## Triticum aestivum A0A1D5VDQ8 (Uncharacterized protein)

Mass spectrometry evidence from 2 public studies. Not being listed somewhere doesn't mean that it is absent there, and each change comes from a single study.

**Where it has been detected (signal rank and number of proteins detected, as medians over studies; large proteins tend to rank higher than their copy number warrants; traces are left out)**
• starchy endosperm	no. 500 of 830 (1 study)
• endosperm transfer cells	no. 590 of 900 (1 study)

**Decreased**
• leaf rust (P. triticina race-1, 5 d) vs mock, in susceptible Thatcher [leaf apoplastic fluid of bread wheat (Triticum aestivum) seedlings]: 2.4-fold (n=3)